**Nos2-knockout versus wild-type mouse bone marrow-derived macrophages after 24-hour LPS**

Bone marrow-derived macrophages from Nos2-knockout and wild-type mice were both stimulated with 100 ng/mL lipopolysaccharide (LPS) for 24 hours and profiled by GC-TOF mass spectrometry. Nos2 encodes inducible nitric oxide synthase, which LPS strongly induces and which converts arginine to nitric oxide and citrulline; the comparison shows which metabolic effects of activation depend on nitric oxide.

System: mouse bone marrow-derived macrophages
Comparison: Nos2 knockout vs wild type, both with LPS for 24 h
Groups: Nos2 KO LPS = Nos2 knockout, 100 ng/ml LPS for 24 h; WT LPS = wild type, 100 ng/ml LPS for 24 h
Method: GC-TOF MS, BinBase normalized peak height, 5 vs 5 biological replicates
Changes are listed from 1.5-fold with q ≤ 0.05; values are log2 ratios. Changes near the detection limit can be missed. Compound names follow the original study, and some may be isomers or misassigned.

Of 147 compounds tested, 6 were higher and 1 lower in “Nos2 KO LPS” than in “WT LPS”.

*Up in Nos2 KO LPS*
name	log2_fold_change
Fructose 1,6-bisphosphate	+3.0
Ornithine	+1.3
Glucose 1-phosphate	+0.9
Glutamic acid	+0.9
2-Hydroxyglutaric acid	+0.8
Homoserine	+0.6

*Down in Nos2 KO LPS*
metabolite	log2_fold_change
Citrulline	-1.9

Citrulline is 3.8-fold lower in knockout cells, the direct consequence of losing the enzyme that produces it. Ornithine is 2.4-fold higher, fitting more arginine being routed through arginase. Fructose 1,6-bisphosphate shows the largest difference, 7.8-fold higher in the knockout.